Streptomyces coelicolor SCO5047 – Fructose-1,6-bisphosphatase

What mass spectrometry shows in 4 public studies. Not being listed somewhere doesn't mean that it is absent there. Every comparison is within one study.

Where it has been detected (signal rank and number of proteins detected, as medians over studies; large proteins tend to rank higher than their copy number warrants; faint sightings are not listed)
  cultured cells [no. 290 of 1900 (4 studies, 43 to 890)]

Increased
  41 h vs 29 h after inoculation (after vs before phosphate depletion) [mycelium of Streptomyces coelicolor M145 from batch fermentations]: 1.6× (n=3)
  M1152 vs M145 at 33 h after inoculation [mycelium of Streptomyces coelicolor M1152 from batch fermentations vs mycelium of Streptomyces coelicolor M145 from batch fermentations]: 2.3× (n=3)